# PC P-18:0_20:4

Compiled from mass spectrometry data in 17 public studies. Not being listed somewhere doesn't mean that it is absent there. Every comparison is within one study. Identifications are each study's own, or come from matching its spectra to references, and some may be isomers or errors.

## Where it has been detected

- blood plasma (Mus musculus) | 4 studies
- blood plasma (Homo sapiens) | 2 studies
- dedifferentiated liposarcoma cells (Homo sapiens) | 1 study
- subcutaneous adipose tissue (Homo sapiens) | 1 study
- visceral adipose tissue (Homo sapiens) | 1 study
- aortic valve (Homo sapiens) | 1 study
- U2OS cells (Homo sapiens) | 1 study
- HT-1080 cells (Homo sapiens) | 1 study
- heart (Mus musculus) | 1 study
- ear skin (Mus musculus) | 1 study
- liver (Mus musculus) | 1 study
- heart ventricle (Mus musculus) | 1 study

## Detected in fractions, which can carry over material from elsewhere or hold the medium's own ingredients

- skeletal muscle, mitochondria (Homo sapiens) | 1 study
- blood plasma, lipoprotein fractions (Mus musculus) | 1 study
- kidney cortex, mitochondria (Rattus norvegicus) | 1 study

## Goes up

- atria of approximately 20-week-old female FVB/N mice | dnPI3K transgene (homozygous) vs non-transgenic, females | 1.8x (n=10)
- atria of approximately 20-week-old male FVB/N mice | dnPI3K transgene (homozygous) vs non-transgenic, males | 1.9x (n=7)
- blood plasma of male C57BL/6 mice | high-fat diet for 10 weeks vs chow diet, both in adult mice | 3.3x (n=10)
- blood plasma of 26-week-old female mice | alkylglycerol diet vs standard chow, in dilated cardiomyopathy | 2.2x (n=7)
- blood plasma of 26-week-old male mice | alkylglycerol diet vs standard chow, in dilated cardiomyopathy | 2x (n=8)
- ear skin of mice at 10 weeks of age | Spade vs wild type at 10 weeks | 2.2x (n=3)
- ventricles of 26-week-old female mice | alkylglycerol diet vs standard chow, in dilated cardiomyopathy | 2.6x (n=7)
- ventricles of 26-week-old female mice | alkylglycerol diet vs standard chow, in non-transgenic mice | 2.8x (n=11)
- ventricles of 26-week-old male mice | alkylglycerol diet vs standard chow, in dilated cardiomyopathy | 2.1x (n=8)
- ventricles of 26-week-old male mice | alkylglycerol diet vs standard chow, in non-transgenic mice | 3x (n=7)

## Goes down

- serum of adult people | sepsis-induced indirect (extrapulmonary) ARDS vs healthy controls | 1.8x (n=30)
- serum of adult people | sepsis-induced direct (pulmonary) ARDS vs healthy controls | 1.8x (n=30)